# Ftl1 – Ferritin light chain 1 in Mus musculus [P29391] (entries 1 to 205 of 617)

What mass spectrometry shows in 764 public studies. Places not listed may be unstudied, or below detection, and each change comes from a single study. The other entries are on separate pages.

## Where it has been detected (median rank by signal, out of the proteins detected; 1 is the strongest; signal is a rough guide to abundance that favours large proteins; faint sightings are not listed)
* splenic red pulp macrophages: #7 of 6400 (1 study)
* alveolar macrophages: #11 of 4000 (1 study)
* peritoneal macrophages: #18 of 6800 (1 study)
* peritoneal exudate cells: #36 of 4700 (1 study)
* pancreatic ductal adenocarcinoma xenograft (Homo sapiens with Mus musculus): #28 of 2800 (1 study)
* forearm bone: #43 of 6400 (1 study)
* pelvis: #44 of 6100 (1 study)
* bone marrow: #40 of 4400 (4 studies, 22 to 290)
* peritoneal mast cells: #41 of 4700 (1 study)
* femur: #50 of 3700 (2 studies, 33 to 66)
* liver sinusoidal endothelial cells: #66 of 6500 (1 study)
* gonadal white adipocytes: #72 of 7600 (1 study)
* Hoxb8-derived neutrophils: #55 of 3900 (1 study)
* subcutaneous white adipose tissue: #73 of 6100 (3 studies, 41 to 400)
* cultured microglia: #79 of 7000 (1 study)
* dorsal root ganglion macrophages: #43 of 1900 (1 study)
* calvaria: #73 of 4600 (1 study)
* fetal liver HSPCs: #77 of 3800 (1 study)
* Hoxb8-derived macrophages: #94 of 5100 (2 studies, 28 to 160)
* renal proximal tubule cells: #61 of 2000 (1 study)
* AML cells: #110 of 5600 (1 study)
* liver endothelial cells: #110 of 4100 (1 study)
* spleen: #140 of 6100 (13 studies, middle half 52 to 410)
* pluripotent stem cells: #160 of 7000 (1 study)
* mast cells: #160 of 6600 (1 study)
* macrophages: #150 of 5500 (2 studies, 130 to 180)
* retinal progenitor cells: #150 of 4700 (1 study)
* glomeruli: #220 of 9700 (1 study)
* pancreatic cancer organoids: #160 of 5100 (1 study)
* AML12 cells: #180 of 5600 (2 studies, 73 to 280)
* pancreatic cancer cells: #200 of 7100 (1 study)
* kidney glomerulus: #240 of 8800 (1 study)
* hematopoietic progenitor cells: #210 of 6600 (1 study)
* 3T3-L1 adipocytes: #140 of 3000 (1 study)
* subcutaneous adipose tissue: #210 of 6200 (2 studies, 130 to 290)
* adipose tissue: #230 of 6500 (1 study)
* LM3 cells: #220 of 5800 (1 study)
* pulmonary artery smooth muscle cells: #140 of 2200 (1 study)
* ear dermis: #130 of 2000 (1 study)
* lung neutrophils: #200 of 4000 (2 studies, 120 to 280)
* osteoclasts: #200 of 3400 (1 study)
* Neuro-2a cells: #240 of 5200 (4 studies, 110 to 330)
* back skin dermis: #150 of 1900 (1 study)
* visceral adipose tissue: #270 of 6300 (2 studies, 220 to 320)
* kidney abscess (Mus musculus with Staphylococcus aureus): #160 of 2100 (1 study)
* lymph node fibroblastic reticular cells: #180 of 2800 (1 study)
* intestinal dendritic cells: #84 of 580 (1 study)
* abscess interface (Mus musculus with Staphylococcus aureus): #170 of 2200 (1 study)
* thymus: #320 of 7800 (3 studies, 220 to 580)
* forepaw: #220 of 3500 (1 study)
* bronchoalveolar lavage fluid: #98 of 620 (4 studies, 71 to 170)
* epididymal white adipose tissue: #300 of 5500 (4 studies, 140 to 1500)
* bone marrow inflammatory monocytes: #350 of 6700 (1 study)
* rectus femoris muscle: #220 of 2700 (1 study)
* bone marrow-derived macrophages: #250 of 3600 (13 studies, middle half 120 to 580)
* leukemia stem cells: #330 of 6100 (2 studies, 300 to 360)
* immortalized macrophages: #250 of 3400 (2 studies, 87 to 420)
* lineage-negative bone marrow cells: #280 of 4000 (1 study)
* Ba/F3 cells: #310 of 4900 (3 studies, 300 to 1700)
* mesangial cells: #270 of 3500 (1 study)
* preosteoclasts: #340 of 5600 (1 study)
* cortical cultures: #240 of 2700 (2 studies, 130 to 340)
* reprogrammed hepatocytes: #290 of 3800 (1 study)
* hepatocytes: #300 of 3900 (5 studies, 120 to 780)
* seminal vesicle: #120 of 560 (1 study)
* sciatic nerve: #410 of 6700 (4 studies, 250 to 2100)
* aorta: #330 of 4000 (4 studies, 200 to 560)
* skin: #270 of 2600 (4 studies, 61 to 1100)
* J774A.1 cells: #400 of 5900 (1 study)
* preMegE bone marrow progenitors: #340 of 4200 (1 study)
* pancreatic islets: #400 of 5900 (5 studies, 73 to 970)
* BMA3.1A7 cells: #400 of 5500 (1 study)
* back skin: #320 of 3600 (1 study)
* intestine: #470 of 7600 (3 studies, 260 to 470)
* ascites: #210 of 1500 (2 studies, 180 to 240)
* lung tumor: #410 of 5000 (2 studies, 360 to 460)
* liver: #400 of 4600 (90 studies, middle half 210 to 1100)
* inhibitory forebrain neurons: #370 of 3800 (1 study)
* cortical cultures (Mus musculus with Human alphaherpesvirus 1): #390 of 4100 (1 study)
* pericytes: #440 of 5000 (1 study)
* TtT/GF cells: #290 of 2000 (1 study)
* tendon: #390 of 3600 (1 study)
* natural killer cells: #450 of 4600 (2 studies, 260 to 640)
* gastruloids: #480 of 5000 (1 study)
* bone marrow monocytes: #440 of 4100 (1 study)
* brown adipose tissue: #450 of 4300 (11 studies, middle half 300 to 680)
* GT1-7 cells: #430 of 3700 (1 study)
* bone marrow pro/pre-B cells: #460 of 4200 (1 study)
* marginal zone B cells: #500 of 4900 (1 study)
* splenic marginal zone B cells: #510 of 4900 (1 study)
* preCFU-E bone marrow progenitors: #490 of 4400 (1 study)
* immortalized bone marrow-derived macrophages: #490 of 4400 (5 studies, 130 to 1500)
* Hoxb8 progenitor cells: #510 of 4800 (1 study)
* synovial fluid: #330 of 2000 (1 study)
* right ventricle: #520 of 4800 (4 studies, 300 to 2600)
* cecal contents (microbial community with Mus musculus): #320 of 1800 (1 study)
* Pfa1 cells: #480 of 4100 (1 study)
* B16 cells: #570 of 5600 (1 study)
* feces (microbial community with Mus musculus): #180 of 530 (2 studies)
* glomerular endothelial cells: #500 of 4000 (1 study)
* cecum: #520 of 4200 (1 study)
* left ventricle: #570 of 4800 (5 studies, 300 to 2700)
* C2C12 cells: #710 of 7200 (1 study)
* paw skin: #700 of 6900 (2 studies, 640 to 750)
* dorsal root ganglion: #790 of 8800 (2 studies, 780 to 800)
* primary hepatocytes: #610 of 4900 (2 studies, 140 to 1100)
* heart infarct border zone: #470 of 2900 (1 study)
* podocytes: #650 of 5500 (2 studies, 410 to 880)
* brainstem: #620 of 5000 (2 studies, 320 to 930)
* primary myoblasts: #630 of 5000 (2 studies, 530 to 730)
* RAW264.7 cells (Mus musculus with Streptococcus suis): #470 of 2800 (1 study)
* activated B cells: #790 of 7800 (2 studies, 580 to 1000)
* colon: #620 of 4800 (7 studies, 230 to 3900)
* proximal colon: #720 of 5900 (1 study)
* lung: #710 of 5700 (16 studies, middle half 480 to 840)
* trachea: #340 of 1300 (1 study)
* humerus: #150 of 240 (1 study)
* pancreatic epithelial cells: #700 of 5400 (1 study)
* IMG microglial cells: #860 of 7700 (2 studies, 750 to 970)
* mammary xenograft tumor (Homo sapiens with Mus musculus): #880 of 8100 (1 study)
* bone marrow-derived macrophages (Mus musculus with Mycobacterium avium): #450 of 2100 (1 study)
* NIH-3T3 cells: #680 of 4600 (8 studies, middle half 580 to 1100)
* pancreas: #530 of 2700 (5 studies, 100 to 1100)
* skin fibroblasts: #740 of 5400 (1 study)
* spinal cord stem cell cultures: #720 of 4900 (1 study)
* blood basophils: #630 of 3700 (1 study)
* CD8+ T cells: #840 of 6500 (11 studies, middle half 560 to 1300)
* kidney cortex: #450 of 1800 (1 study)
* spermatogonia: #820 of 5900 (2 studies, 640 to 1000)
* quadriceps muscle: #600 of 3100 (3 studies, 440 to 2800)
* CGR8 cells: #840 of 6000 (1 study)
* spermatocytes: #910 of 7000 (1 study)
* colon (Mus musculus with Citrobacter rodentium): #760 of 4700 (1 study)
* BV-2 cells: #720 of 4300 (4 studies, 140 to 950)
* hepatoma cells: #1000 of 8600 (1 study)
* head: #860 of 5800 (1 study)
* cultured hippocampal neurons: #750 of 4400 (1 study)
* blood plasma: #340 of 890 (6 studies, 250 to 600)
* glomerulus: #750 of 4200 (5 studies, 100 to 2000)
* anterior presomitic mesoderm: #1000 of 7500 (1 study)
* hypothalamus: #910 of 6000 (7 studies, 490 to 3000)
* blood myeloid cells: #910 of 6000 (1 study)
* hematopoietic stem cells: #460 of 1500 (3 studies, 280 to 3000)
* oocytes and preimplantation embryos: #610 of 2600 (1 study)
* kidney: #860 of 5100 (27 studies, middle half 580 to 1200)
* spleen B cells: #930 of 5900 (2 studies, 780 to 1100)
* posterior presomitic mesoderm: #1000 of 7400 (1 study)
* calvarial osteoblasts: #850 of 4800 (1 study)
* gonadal adipose tissue: #990 of 6400 (1 study)
* cancer-associated fibroblasts: #930 of 5500 (1 study)
* periodontal ligament: #280 of 500 (1 study)
* cortical neurons: #880 of 4900 (9 studies, middle half 480 to 1100)
* RAW264.7 cells: #880 of 4900 (5 studies, 79 to 2100)
* naive CD8+ T cells: #870 of 4700 (2 studies, 760 to 980)
* CLU177 cells: #810 of 4100 (1 study)
* MPC3 cells: #650 of 2500 (1 study)
* E0771 cells: #1000 of 6000 (1 study)
* skeletal muscle: #760 of 3500 (12 studies, middle half 630 to 1400)
* C2C12 myotubes: #800 of 3800 (3 studies, 450 to 2600)
* cortex: #960 of 5400 (2 studies, 410 to 1500)
* somites: #1100 of 7500 (1 study)
* LLC cells: #960 of 5500 (1 study)
* tail tendon: #630 of 2300 (1 study)
* embryonic cerebral cortex: #1000 of 6200 (2 studies, 830 to 1200)
* pre-B cells: #720 of 3000 (2 studies, 69 to 1400)
* jejunum: #980 of 5400 (3 studies, 300 to 2200)
* lens fiber cells: #650 of 2300 (1 study)
* midbrain: #960 of 5100 (1 study)
* kidney tubules: #1100 of 6100 (2 studies, 710 to 1400)
* bone marrow stromal cells: #390 of 800 (1 study)
* hippocampal neurons: #1200 of 7300 (2 studies, 910 to 1500)
* intestinal organoids: #940 of 4600 (3 studies, 840 to 1600)
* muscle-tendon junction: #820 of 3400 (1 study)
* heart: #880 of 3900 (27 studies, middle half 440 to 1500)
* monocytic MDSCs: #600 of 1900 (1 study)
* embryonic fibroblasts: #1000 of 5300 (24 studies, middle half 650 to 1900)
* CD4+ T cells: #1100 of 6100 (9 studies, middle half 870 to 1600)
* lacrimal gland: #550 of 1500 (1 study)
* testis: #1000 of 5200 (7 studies, 260 to 2800)
* bone marrow neutrophils: #880 of 3700 (4 studies, 250 to 1400)
* cortical thymic epithelial cells: #800 of 2900 (1 study)
* Hepa 1-6 cells: #1300 of 7800 (1 study)
* soleus muscle: #1000 of 4500 (6 studies, 180 to 2800)
* distal colon: #1200 of 6000 (1 study)
* intestinal epithelial cells: #1300 of 7300 (1 study)
* bone marrow-derived dendritic cells (Mus musculus with Murine coronavirus): #790 of 2600 (1 study)
* tibialis anterior muscle: #700 of 2000 (3 studies, 680 to 1000)
* cecal submucosal edema: #710 of 2100 (1 study)
* astrocytes: #1300 of 6800 (2 studies, 840 to 1800)
* neuroblastoma tumor: #1400 of 8200 (2 studies, 220 to 2700)
* striatum: #1100 of 5100 (7 studies, 790 to 4200)
* retina: #1100 of 4500 (9 studies, middle half 910 to 1700)
* primary neurons: #1600 of 9200 (1 study)
* cytotoxic T cells: #1300 of 6600 (5 studies, 850 to 4200)
* aortic arch: #730 of 1900 (2 studies, 280 to 1200)
* saliva: #870 of 2700 (1 study)
* middle cerebral artery: #550 of 1100 (1 study)
* embryonic stem cells: #1200 of 5000 (21 studies, middle half 430 to 1700)
* gonadal white adipose tissue: #540 of 1000 (1 study)
* gastrocnemius muscle: #930 of 3100 (6 studies, 260 to 2800)
* MIN6 cells: #1300 of 5600 (2 studies, 92 to 2400)
* microglia: #1300 of 5800 (6 studies, 220 to 4400)
* kidney (Mus musculus with Mouse kidney parvovirus): #780 of 2100 (1 study)
* MEF cells: #1200 of 5100 (1 study)
* EpH4 cells: #730 of 1800 (1 study)